## Tbx18-transduced versus GFP-transduced neonatal rat ventricular myocytes: proteome (1 to 269 of 1614)

Tbx18 is a T-box transcription factor needed to form the sinoatrial node, the heart's natural pacemaker. Forcing its expression in cultured neonatal rat ventricular myocytes with a viral vector is reported to turn them into pacemaker-like cells. Here, myocytes given Tbx18 are compared with myocytes given a GFP control by the same viral route.

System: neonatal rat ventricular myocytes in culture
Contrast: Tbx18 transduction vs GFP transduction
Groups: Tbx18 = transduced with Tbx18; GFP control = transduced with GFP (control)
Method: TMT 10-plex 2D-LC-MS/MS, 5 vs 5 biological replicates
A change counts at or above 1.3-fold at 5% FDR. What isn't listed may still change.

Of 5596 proteins compared, 843 were higher and 771 lower in “Tbx18” than in “GFP control”.

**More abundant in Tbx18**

| gene | description | fold change | same direction in | q |
| --- | --- | --- | --- | --- |
| Sncg | gamma-synuclein | 6.6-fold | 5/5 | 6e-08 |
| Mx2 | interferon-induced GTP-binding protein Mx2 | 6.4-fold | 5/5 | 5e-07 |
| Mx1 | interferon-induced GTP-binding protein Mx1 | 5.8-fold | 5/5 | 2e-06 |
| Oas1a | 2'-5'-oligoadenylate synthase 1 | 5.6-fold | 5/5 | 1e-07 |
| Krt8 | keratin, type II cytoskeletal 8 | 5.1-fold | 5/5 | 2e-08 |
| Hspa1b | heat shock 70kD protein 1B | 4.2-fold | 5/5 | 3e-07 |
| Tinagl1 | tubulointerstitial nephritis antigen-like precursor | 3.9-fold | 5/5 | 3e-08 |
| Dhx58 | probable ATP-dependent RNA helicase DHX58 | 3.9-fold | 5/5 | 2e-08 |
| Lgals9 | galectin-9 | 3.6-fold | 5/5 | 4e-07 |
| Mpa2l | CDNA sequence BC057170-like | 3.6-fold | 5/5 | 2e-08 |
| Krt18 | keratin, type I cytoskeletal 18 | 3.5-fold | 5/5 | 3e-08 |
| Lmod1 | leiomodin-1 | 3.5-fold | 5/5 | 1e-07 |
| Car3 | carbonic anhydrase 3 | 3.5-fold | 5/5 | 1e-06 |
| Tbx18 | T-box transcription factor TBX18 | 3.4-fold | 5/5 | 2e-07 |
| Cald1 | non-muscle caldesmon | 3.4-fold | 5/5 | 1e-07 |
| RGD1563091 | KIAA2004 protein-like | 3.3-fold | 5/5 | 9e-07 |
| Ifit3 | interferon-induced protein with tetratricopeptide repeats 3 | 3.2-fold | 5/5 | 2e-07 |
| Tppp3 | tubulin polymerization-promoting protein family member 3 | 3.2-fold | 5/5 | 2e-08 |
| Tpm2 | tropomyosin beta chain | 3.2-fold | 5/5 | 6e-08 |
| Fn1 | fibronectin precursor | 3.2-fold | 5/5 | 9e-07 |
| Tagln | transgelin | 3.1-fold | 5/5 | 5e-08 |
| Pak1 | serine/threonine-protein kinase PAK 1 | 3-fold | 5/5 | 4e-08 |
| Lgals3bp | galectin-3-binding protein precursor | 3-fold | 5/5 | 2e-08 |
| Fbln2 | fibulin 2 isoform 1 | 3-fold | 5/5 | 4e-08 |
| Ifit2 | interferon-induced protein with tetratricopeptide repeats 2 | 2.9-fold | 5/5 | 6e-07 |
| Corin | atrial natriuretic peptide-converting enzyme | 2.9-fold | 5/5 | 6e-08 |
| Ifi47 | interferon gamma inducible protein 47 | 2.9-fold | 5/5 | 6e-07 |
| 293340086 | rCG32755-like | 2.9-fold | 5/5 | 3e-07 |
| Cyp1b1 | cytochrome P450 1B1 | 2.9-fold | 5/5 | 2e-07 |
| Parp14 | poly (ADP-ribose) polymerase family, member 14-like | 2.9-fold | 5/5 | 3e-08 |
| Mmp14 | matrix metalloproteinase-14 precursor | 2.9-fold | 5/5 | 3e-07 |
| S100a6 | protein S100-A6 | 2.8-fold | 5/5 | 2e-07 |
| Flna | filamin-A | 2.8-fold | 5/5 | 2e-07 |
| Cnn1 | calponin-1 | 2.8-fold | 5/5 | 4e-07 |
| Tap2 | antigen peptide transporter 2 precursor | 2.8-fold | 5/5 | 4e-08 |
| XAF1 | rCG34580-like | 2.8-fold | 5/5 | 3e-07 |
| Capn5 | calpain-5 | 2.8-fold | 5/5 | 3e-08 |
| Myoz1 | myozenin-1 | 2.8-fold | 5/5 | 2e-06 |
| Gbp1 | guanylate binding protein 1, interferon-inducible, 67kDa | 2.7-fold | 5/5 | 6e-06 |
| Ahnak2 | similar to KIAA2019 protein | 2.7-fold | 5/5 | 2e-07 |
| Sdc2 | syndecan-2 precursor | 2.7-fold | 5/5 | 2e-07 |
| Osmr | oncostatin-M-specific receptor subunit beta precursor | 2.6-fold | 5/5 | 1e-06 |
| Tapbp | TAP-binding protein precursor | 2.6-fold | 5/5 | 4e-07 |
| Tap1 | antigen peptide transporter 1 precursor | 2.6-fold | 5/5 | 2e-06 |
| Lima1 | LIM domain and actin binding 1 | 2.6-fold | 5/5 | 2e-07 |
| Sfxn1 | sideroflexin-1 | 2.5-fold | 5/5 | 5e-08 |
| Mgarp | ovary-specific acidic protein | 2.5-fold | 5/5 | 4e-06 |
| Nes | nestin | 2.5-fold | 5/5 | 1e-06 |
| Col1a1 | collagen alpha-1(I) chain precursor | 2.5-fold | 5/5 | 2e-06 |
| Ddx58 | probable ATP-dependent RNA helicase DDX58 | 2.5-fold | 5/5 | 1e-07 |
| Bcat1 | branched-chain-amino-acid aminotransferase, cytosolic | 2.5-fold | 5/5 | 3e-08 |
| Tpm4 | tropomyosin alpha-4 chain | 2.5-fold | 5/5 | 4e-07 |
| Pls3 | plastin-3 | 2.5-fold | 5/5 | 8e-07 |
| Anxa3 | annexin A3 | 2.5-fold | 5/5 | 7e-07 |
| Pdgfrb | platelet-derived growth factor receptor beta precursor | 2.5-fold | 5/5 | 6e-07 |
| Myh9l1 | myosin-9 | 2.5-fold | 5/5 | 1e-07 |
| Iqgap1 | ras GTPase-activating-like protein IQGAP1 | 2.5-fold | 5/5 | 4e-07 |
| Myl9 | myosin regulatory light polypeptide 9 | 2.5-fold | 5/5 | 3e-06 |
| Pdlim7 | PDZ and LIM domain protein 7 | 2.5-fold | 5/5 | 4e-07 |
| Col12a1 | collagen alpha-1(XII) chain | 2.5-fold | 5/5 | 1e-06 |
| Cotl1 | coactosin-like protein | 2.5-fold | 5/5 | 4e-07 |
| Vim | vimentin | 2.4-fold | 5/5 | 1e-06 |
| RGD1560225 | nuclear factor of activated T-cells, cytoplasmic, calcineurin-dependent 1-like isoform 1 | 2.4-fold | 5/5 | 4e-07 |
| Actb | actin, cytoplasmic 1 | 2.4-fold | 5/5 | 8e-07 |
| Myo1d | unconventional myosin-Id | 2.4-fold | 5/5 | 3e-08 |
| Col1a2 | collagen alpha-2(I) chain precursor | 2.4-fold | 5/5 | 9e-07 |
| Tspan6 | tetraspanin-6 | 2.4-fold | 5/5 | 3e-07 |
| Itpr3 | inositol 1,4,5-trisphosphate receptor type 3 | 2.4-fold | 5/5 | 1e-07 |
| Sp110 | sp110 nuclear body protein | 2.4-fold | 5/5 | 4e-07 |
| Myo6 | myosin VI-like | 2.4-fold | 5/5 | 2e-08 |
| Psmb9 | proteasome subunit beta type-9 | 2.4-fold | 5/5 | 4e-07 |
| Ass1 | argininosuccinate synthase | 2.4-fold | 5/5 | 0.0001 |
| Serpinb9 | serpin B9 | 2.4-fold | 5/5 | 7e-07 |
| Ifih1 | interferon-induced helicase C domain-containing protein 1 | 2.4-fold | 5/5 | 3e-07 |
| Rnf213 | ring finger protein 213 | 2.3-fold | 5/5 | 4e-07 |
| Serpine1 | plasminogen activator inhibitor 1 precursor | 2.3-fold | 5/5 | 2e-06 |
| Dbn1 | drebrin | 2.3-fold | 5/5 | 7e-07 |
| Stom | erythrocyte band 7 integral membrane protein | 2.3-fold | 5/5 | 3e-07 |
| Cnn3 | calponin-3 | 2.3-fold | 5/5 | 6e-08 |
| Fam129b | niban-like protein 1 | 2.3-fold | 5/5 | 2e-07 |
| Parp9 | poly | 2.3-fold | 5/5 | 3e-08 |
| Thbs1 | thrombospondin 1 precursor | 2.3-fold | 5/5 | 1e-07 |
| Itga11 | integrin alpha-11 precursor | 2.3-fold | 5/5 | 9e-06 |
| Mnda | myeloid cell nuclear differentiation antigen | 2.3-fold | 5/5 | 7e-05 |
| Inf2 | similar to hypothetical protein MGC13251 | 2.3-fold | 5/5 | 2e-08 |
| Dtx3l | E3 ubiquitin-protein ligase DTX3L | 2.3-fold | 5/5 | 6e-08 |
| Rab7b | ras-related protein Rab-7b | 2.3-fold | 5/5 | 2e-08 |
| Slc1a5 | neutral amino acid transporter B(0) | 2.3-fold | 5/5 | 2e-06 |
| Ckmt1b | creatine kinase U-type, mitochondrial precursor | 2.3-fold | 5/5 | 2e-07 |
| Casq1 | calsequestrin-1 precursor | 2.3-fold | 5/5 | 0.0002 |
| Cgn | cingulin | 2.3-fold | 5/5 | 4e-07 |
| RT1-A | MHC class I RT1.Aa alpha-chain precursor | 2.3-fold | 5/5 | 3e-05 |
| Samd9l | sterile alpha motif domain containing 9-like | 2.3-fold | 5/5 | 1e-05 |
| Prph | peripherin | 2.3-fold | 5/5 | 1e-05 |
| Irgm | immunity-related GTPase family M protein | 2.3-fold | 5/5 | 2e-07 |
| Gfpt1 | glucosamine--fructose-6-phosphate aminotransferase [isomerizing] 1 | 2.3-fold | 5/5 | 2e-08 |
| Anxa1 | annexin A1 | 2.3-fold | 5/5 | 2e-07 |
| Myo5a | unconventional myosin-Va | 2.3-fold | 5/5 | 1e-07 |
| Plekho2 | rCG57864-like | 2.2-fold | 5/5 | 4e-07 |
| Igtp | interferon gamma induced GTPase | 2.2-fold | 5/5 | 3e-08 |
| RGD1560248 | formin-like domain containing protein MAN-like | 2.2-fold | 5/5 | 7e-07 |
| Fam129a | protein Niban | 2.2-fold | 5/5 | 4e-07 |
| Cd44 | CD44 antigen precursor | 2.2-fold | 5/5 | 2e-07 |
| Map1b | microtubule-associated protein 1B | 2.2-fold | 5/5 | 2e-08 |
| Ifi35 | interferon-induced protein 35 | 2.2-fold | 5/5 | 2e-06 |
| Oasl2 | 54 kDa 2'-5'-oligoadenylate synthase-like protein 2 | 2.2-fold | 5/5 | 7e-07 |
| Rnd3 | rho-related GTP-binding protein RhoE precursor | 2.2-fold | 5/5 | 4e-07 |
| 293348494 | calponin 2-like | 2.2-fold | 5/5 | 3e-07 |
| Mov10 | Moloney leukemia virus 10 | 2.2-fold | 5/5 | 7e-08 |
| Atp2b4 | plasma membrane calcium-transporting ATPase 4 | 2.2-fold | 5/5 | 1e-07 |
| Myh11 | myosin-11 | 2.2-fold | 5/5 | 4e-07 |
| Icam1 | intercellular adhesion molecule 1 precursor | 2.2-fold | 5/5 | 4e-07 |
| Xdh | xanthine dehydrogenase/oxidase | 2.2-fold | 5/5 | 4e-05 |
| Kdelr3 | ER lumen protein retaining receptor 3 | 2.2-fold | 5/5 | 5e-06 |
| Stat2 | signal transducer and activator of transcription 2 | 2.2-fold | 5/5 | 1e-07 |
| Col5a2 | collagen, type V, alpha 2 precursor | 2.2-fold | 5/5 | 4e-06 |
| Flnb | filamin-B | 2.1-fold | 5/5 | 4e-07 |
| Cgref1 | cell growth regulator with EF hand domain protein 1 | 2.1-fold | 5/5 | 2e-08 |
| Ctsk | cathepsin K precursor | 2.1-fold | 5/5 | 1e-05 |
| Atl3 | atlastin-3 | 2.1-fold | 5/5 | 8e-08 |
| S100a10 | protein S100-A10 | 2.1-fold | 5/5 | 2e-07 |
| Fdft1 | squalene synthase | 2.1-fold | 5/5 | 4e-07 |
| Lrp1 | prolow-density lipoprotein receptor-related protein 1 precursor | 2.1-fold | 5/5 | 1e-06 |
| Plod2 | procollagen-lysine,2-oxoglutarate 5-dioxygenase 2 isoform 1 precursor | 2.1-fold | 5/5 | 7e-07 |
| Qprt | nicotinate-nucleotide pyrophosphorylase [carboxylating] | 2.1-fold | 5/5 | 2e-06 |
| Cthrc1 | collagen triple helix repeat-containing protein 1 precursor | 2.1-fold | 5/5 | 7e-06 |
| Gbp2 | interferon-induced guanylate-binding protein 2 | 2.1-fold | 5/5 | 1e-06 |
| Tmod3 | tropomodulin-3 | 2.1-fold | 5/5 | 1e-06 |
| Ripk1 | receptor-interacting serine/threonine-protein kinase 1 | 2.1-fold | 5/5 | 8e-05 |
| Wls | protein wntless homolog isoform 1 precursor | 2.1-fold | 5/5 | 2e-07 |
| Serpinf1 | pigment epithelium-derived factor precursor | 2.1-fold | 5/5 | 0.001 |
| Numbl | numb-like protein | 2.1-fold | 5/5 | 9e-07 |
| Bin1 | myc box-dependent-interacting protein 1 | 2.1-fold | 5/5 | 1e-07 |
| Akap12 | A-kinase anchor protein 12 isoform beta | 2.1-fold | 5/5 | 1e-07 |
| Sts | steryl-sulfatase precursor | 2.1-fold | 5/5 | 2e-05 |

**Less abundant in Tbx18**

| gene name | protein name | fold change | same direction in | q |
| --- | --- | --- | --- | --- |
| Pcp4l1 | Purkinje cell protein 4-like protein 1 | 3.8-fold | 5/5 | 2e-07 |
| Ckmt2 | creatine kinase S-type, mitochondrial precursor | 3.3-fold | 5/5 | 1e-07 |
| Nacad | NAC alpha domain containing | 3-fold | 5/5 | 2e-07 |
| Mb | myoglobin | 2.9-fold | 5/5 | 1e-06 |
| Pla2g7 | platelet-activating factor acetylhydrolase precursor | 2.7-fold | 5/5 | 6e-07 |
| Art3 | ecto-ADP-ribosyltransferase 3 precursor | 2.7-fold | 5/5 | 3e-08 |
| Fabp3 | fatty acid-binding protein, heart | 2.6-fold | 5/5 | 3e-07 |
| Rgma | repulsive guidance molecule A | 2.5-fold | 5/5 | 2e-07 |
| 109490661 | cytochrome c, somatic-like | 2.5-fold | 5/5 | 3e-08 |
| Fgf1 | fibroblast growth factor 1 precursor | 2.4-fold | 5/5 | 1e-07 |
| Hspb3 | heat shock protein beta-3 | 2.4-fold | 5/5 | 1e-06 |
| Coq8a | chaperone activity of bc1 complex-like, mitochondrial | 2.4-fold | 5/5 | 2e-08 |
| Ndrg2 | protein NDRG2 | 2.4-fold | 5/5 | 2e-07 |
| RGD1564899 | hypothetical protein | 2.3-fold | 5/5 | 1e-07 |
| Slc16a3 | monocarboxylate transporter 4 | 2.3-fold | 5/5 | 6e-06 |
| Plekhg3 | pleckstrin homology domain containing, family G, member 3-like isoform 2 | 2.3-fold | 5/5 | 0.003 |
| Tmem182 | transmembrane protein 182 | 2.3-fold | 5/5 | 4e-07 |
| Cacna2d2 | voltage-dependent calcium channel subunit alpha-2/delta-2 precursor | 2.3-fold | 5/5 | 1e-06 |
| Lrrc10 | leucine-rich repeat-containing protein 10 | 2.3-fold | 5/5 | 3e-07 |
| Sema7a | semaphorin-7A precursor | 2.3-fold | 5/5 | 3e-08 |
| Plppr4 | lipid phosphate phosphatase-related protein type 4 | 2.2-fold | 5/5 | 0.0003 |
| Ncam1 | neural cell adhesion molecule 1 precursor | 2.2-fold | 5/5 | 2e-06 |
| Ptgr2 | prostaglandin reductase 2 | 2.2-fold | 5/5 | 3e-07 |
| Hspb2 | heat shock protein beta-2 | 2.2-fold | 5/5 | 2e-07 |
| Pla2g2a | phospholipase A2, membrane associated precursor | 2.2-fold | 5/5 | 0.003 |
| Smpx | small muscular protein | 2.2-fold | 5/5 | 6e-06 |
| Trim54 | tripartite motif-containing protein 54 | 2.2-fold | 5/5 | 6e-07 |
| Murc | muscle-related coiled-coil protein | 2.2-fold | 5/5 | 5e-07 |
| Gmpr | GMP reductase 1 | 2.2-fold | 5/5 | 4e-06 |
| Rtn3 | reticulon-3 isoform A | 2.2-fold | 5/5 | 2e-06 |
| Hk2 | hexokinase-2 | 2.2-fold | 5/5 | 8e-07 |
| Ampd3 | AMP deaminase 3 | 2.2-fold | 5/5 | 2e-06 |
| Gja1 | gap junction alpha-1 protein | 2.1-fold | 5/5 | 2e-07 |
| Pdia2 | protein disulfide-isomerase A2 precursor | 2.1-fold | 5/5 | 6e-06 |
| Cmya5 | cardiomyopathy associated 5 | 2.1-fold | 5/5 | 2e-07 |
| Glod5 | glyoxalase domain-containing protein 5 | 2.1-fold | 5/5 | 2e-06 |
| Thsd4 | thrombospondin, type I, domain containing 4-like | 2.1-fold | 5/5 | 6e-06 |
| Endog | endonuclease G, mitochondrial precursor | 2.1-fold | 5/5 | 1e-06 |
| Gpd1 | glycerol-3-phosphate dehydrogenase | 2.1-fold | 5/5 | 6e-07 |
| Timm8a1 | mitochondrial import inner membrane translocase subunit Tim8 A | 2.1-fold | 5/5 | 2e-08 |
| Sh3bgr | SH3 domain-binding glutamic acid-rich protein | 2.1-fold | 5/5 | 2e-07 |
| Hspb6 | heat shock protein beta-6 | 2.1-fold | 5/5 | 2e-07 |
| Chchd1 | coiled-coil-helix-coiled-coil-helix domain-containing protein 1 | 2-fold | 5/5 | 1e-06 |
| Eno2 | gamma-enolase | 2-fold | 5/5 | 7e-05 |
| Mlip | hypothetical protein | 2-fold | 5/5 | 1e-07 |
| Ldhb | L-lactate dehydrogenase B chain | 2-fold | 5/5 | 3e-06 |
| Naca | nascent polypeptide-associated complex subunit alpha isoform 2 | 2-fold | 5/5 | 9e-07 |
| Sspn | sarcospan | 2-fold | 5/5 | 3e-06 |
| Tesc | tescalcin | 2-fold | 5/5 | 3e-05 |
| Limch1 | LIM and calponin homology domains 1-like isoform 2 | 2-fold | 5/5 | 5e-07 |
| Klhdc10 | kelch domain-containing protein 10 | 2-fold | 5/5 | 0.0007 |
| Camk2a | calcium/calmodulin-dependent protein kinase type II subunit alpha | 2-fold | 5/5 | 2e-07 |
| Fsd2 | fibronectin type III and SPRY domain containing 2 isoform 1 | 2-fold | 5/5 | 8e-07 |
| Ddc | aromatic-L-amino-acid decarboxylase | 1.9-fold | 5/5 | 4e-07 |
| Gnb5 | guanine nucleotide-binding protein subunit beta-5 | 1.9-fold | 5/5 | 2e-07 |
| Pygb | glycogen phosphorylase, brain form | 1.9-fold | 5/5 | 3e-07 |
| Mdh1 | malate dehydrogenase, cytoplasmic | 1.9-fold | 5/5 | 6e-07 |
| Isoc1 | isochorismatase domain-containing protein 1 | 1.9-fold | 5/5 | 3e-07 |
| Fth1 | ferritin heavy chain | 1.9-fold | 5/5 | 0.0002 |
| Agpat3 | 1-acyl-sn-glycerol-3-phosphate acyltransferase gamma | 1.9-fold | 5/5 | 2e-07 |
| Ccdc58 | coiled-coil domain-containing protein 58 | 1.9-fold | 5/5 | 1e-07 |
| Ciapin1 | anamorsin | 1.9-fold | 5/5 | 1e-06 |
| Phospho1 | phosphatase, orphan 1 | 1.9-fold | 5/5 | 2e-06 |
| Flrt3 | leucine-rich repeat transmembrane protein FLRT3 precursor | 1.9-fold | 5/5 | 2e-05 |
| Efnb3 | ephrin B3 precursor | 1.9-fold | 5/5 | 1e-06 |
| Tcp11l2 | T-complex protein 11-like protein 2 | 1.9-fold | 5/5 | 0.0005 |
| Coa5 | uncharacterized protein LOC503252 | 1.9-fold | 5/5 | 3e-06 |
| Ndrg4 | protein NDRG4 | 1.9-fold | 5/5 | 8e-07 |
| Fhl1 | four and a half LIM domains protein 1 isoform 1 | 1.9-fold | 5/5 | 2e-05 |
| Cdnf | cerebral dopamine neurotrophic factor precursor | 1.9-fold | 5/5 | 6e-06 |
| Apoo | apolipoprotein O | 1.9-fold | 5/5 | 7e-07 |
| Pgam2 | phosphoglycerate mutase 2 | 1.9-fold | 5/5 | 5e-05 |
| Prkaa2 | 5'-AMP-activated protein kinase catalytic subunit alpha-2 | 1.9-fold | 5/5 | 1e-07 |
| Ptprk | receptor-type tyrosine-protein phosphatase kappa precursor | 1.9-fold | 5/5 | 4e-07 |
| Ppp1r3a | protein phosphatase 1 regulatory subunit 3A | 1.9-fold | 5/5 | 7e-07 |
| Ak1 | adenylate kinase isoenzyme 1 | 1.9-fold | 5/5 | 2e-06 |
| Cxadr | coxsackievirus and adenovirus receptor homolog precursor | 1.9-fold | 5/5 | 4e-08 |
| Sorbs2 | sorbin and SH3 domain-containing protein 2 | 1.9-fold | 5/5 | 1e-06 |
| LOC688869 | cytochrome c oxidase subunit 6B1 | 1.8-fold | 5/5 | 9e-08 |
| Ablim3 | actin-binding LIM protein 3 | 1.8-fold | 5/5 | 2e-06 |
| Abcg1 | ATP-binding cassette sub-family G member 1 | 1.8-fold | 5/5 | 0.0001 |
| Lrrc1 | leucine-rich repeat-containing protein 1 | 1.8-fold | 5/5 | 5e-07 |
| Rgs6 | regulator of G-protein signaling 6 | 1.8-fold | 5/5 | 9e-06 |
| Ak4 | adenylate kinase isoenzyme 4, mitochondrial | 1.8-fold | 5/5 | 0.0001 |
| Alpk3 | myocyte induction differentiation originator-like | 1.8-fold | 5/5 | 4e-07 |
| Epb41 | erythrocyte membrane protein band 4.1 | 1.8-fold | 5/5 | 1e-06 |
| Lrp8 | low density lipoprotein receptor-related protein 8, apolipoprotein e receptor | 1.8-fold | 5/5 | 0.0004 |
| Lims2 | LIM and senescent cell antigen-like-containing domain protein 2 | 1.8-fold | 5/5 | 2e-07 |
| Mrpl34 | 39S ribosomal protein L34, mitochondrial | 1.8-fold | 5/5 | 2e-05 |
| Coro6 | coronin-6 | 1.8-fold | 5/5 | 4e-07 |
| Eno3 | beta-enolase | 1.8-fold | 5/5 | 4e-05 |
| Ehd4 | EH domain-containing protein 4 | 1.8-fold | 5/5 | 2e-06 |
| Ppp1r12b | protein phosphatase 1 regulatory subunit 12B | 1.8-fold | 5/5 | 2e-06 |
| Prkab1 | 5'-AMP-activated protein kinase subunit beta-1 | 1.8-fold | 5/5 | 4e-08 |
| Nampt | nicotinamide phosphoribosyltransferase | 1.8-fold | 5/5 | 3e-06 |
| Sphkap | A-kinase anchor protein SPHKAP | 1.8-fold | 5/5 | 4e-08 |
| Usp28 | ubiquitin carboxyl-terminal hydrolase 28 | 1.8-fold | 5/5 | 3e-07 |
| Art4 | ecto-ADP-ribosyltransferase 4 precursor | 1.8-fold | 5/5 | 3e-06 |
| Ptprd | protein tyrosine phosphatase, receptor type, D | 1.8-fold | 5/5 | 2e-06 |
| Lpin1 | phosphatidate phosphatase LPIN1 | 1.8-fold | 5/5 | 3e-07 |
| Txlnb | beta-taxilin | 1.8-fold | 5/5 | 2e-06 |
| Bche | cholinesterase precursor | 1.8-fold | 5/5 | 8e-07 |
| Ntn1 | netrin-1 precursor | 1.8-fold | 5/5 | 2e-06 |
| Mpc2 | brain protein 44 | 1.8-fold | 5/5 | 1e-07 |
| Slc2a4 | solute carrier family 2, facilitated glucose transporter member 4 | 1.8-fold | 5/5 | 8e-07 |
| Pam | peptidyl-glycine alpha-amidating monooxygenase precursor | 1.8-fold | 5/5 | 2e-06 |
| Aldoc | fructose-bisphosphate aldolase C | 1.8-fold | 5/5 | 4e-05 |
| Got1 | aspartate aminotransferase, cytoplasmic | 1.8-fold | 5/5 | 2e-05 |
| Agl | glycogen debranching enzyme | 1.8-fold | 5/5 | 7e-07 |
| Epha3 | ephrin type-A receptor 3 precursor | 1.8-fold | 5/5 | 2e-06 |
| Fam162a | protein FAM162A | 1.8-fold | 5/5 | 4e-06 |
| Slc25a42 | solute carrier family 25 member 42 | 1.8-fold | 5/5 | 8e-07 |
| Ryr2 | ryanodine receptor 2 isoform 1 | 1.8-fold | 5/5 | 7e-08 |
| Ldha | L-lactate dehydrogenase A chain | 1.8-fold | 5/5 | 5e-06 |
| Osbpl6 | oxysterol-binding protein-related protein 6 | 1.8-fold | 5/5 | 8e-08 |
| Vamp5 | vesicle-associated membrane protein 5 | 1.8-fold | 5/5 | 5e-07 |
| Timm13 | mitochondrial import inner membrane translocase subunit Tim13 | 1.8-fold | 5/5 | 2e-08 |
| Sp4 | transcription factor Sp4 | 1.8-fold | 5/5 | 2e-05 |
| Palmd | palmdelphin | 1.8-fold | 5/5 | 0.0001 |
| Pln | cardiac phospholamban | 1.8-fold | 5/5 | 8e-07 |
| Ndufc1 | rCG49984-like | 1.8-fold | 5/5 | 3e-07 |
| Abhd18 | uncharacterized protein C4orf29 homolog precursor | 1.8-fold | 5/5 | 4e-06 |
| Tgfbr3 | transforming growth factor beta receptor type 3 precursor | 1.8-fold | 5/5 | 9e-05 |
| Nebl | nebulette | 1.8-fold | 5/5 | 4e-07 |
| Dhrs7c | dehydrogenase/reductase (SDR family) member 7C | 1.8-fold | 5/5 | 4e-07 |
| Rbm20 | probable RNA-binding protein 20 | 1.8-fold | 5/5 | 1e-07 |
| Timm8b | mitochondrial import inner membrane translocase subunit Tim8 B | 1.8-fold | 5/5 | 3e-05 |
| Fxn | frataxin-like | 1.8-fold | 5/5 | 7e-07 |
| Atp1b1 | sodium/potassium-transporting ATPase subunit beta-1 | 1.8-fold | 5/5 | 2e-07 |
| Gbe1 | 1,4-alpha-glucan-branching enzyme | 1.8-fold | 5/5 | 2e-06 |
| Cd320 | CD320 antigen-like | 1.8-fold | 5/5 | 1e-05 |
| Abcc4 | multidrug resistance-associated protein 4 | 1.7-fold | 5/5 | 1e-07 |
| Cpeb3 | mKIAA0940 protein-like | 1.7-fold | 5/5 | 4e-06 |
| Fuca2 | plasma alpha-L-fucosidase precursor | 1.7-fold | 5/5 | 1e-06 |

Interferon-stimulated proteins such as Mx1, Mx2, Oas1a, Ifit2, Ifit3 and Dhx58 rise sharply, as do smooth-muscle-type cytoskeletal proteins (transgelin, caldesmon, tropomyosin beta, leiomodin-1) and keratins 8 and 18. Markers of working ventricular muscle and its oxidative metabolism fall, including myoglobin, heart fatty acid-binding protein, mitochondrial creatine kinase, Smpx and Lrrc10. Neonatal myocyte cultures also hold some non-myocytes, so part of the shift may reflect a change in cell make-up, and the interferon signature may partly reflect a response to the Tbx18 vector.